## Oryza sativa Os01g0815800 – 60S ribosomal protein L24

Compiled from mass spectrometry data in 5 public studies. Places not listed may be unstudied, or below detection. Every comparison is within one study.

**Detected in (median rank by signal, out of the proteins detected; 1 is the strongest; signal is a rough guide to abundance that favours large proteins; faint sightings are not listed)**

seed  #470 of 6000 (1 study)
cultured cells  #270 of 1900 (1 study)
seedling  #490 of 4200 (1 study)
leaf  #1500 of 7800 (3 studies, 1300 to 3200)

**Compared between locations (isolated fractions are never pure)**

seed vs leaf, in Oryza sativa: 3.9× higher (n=3)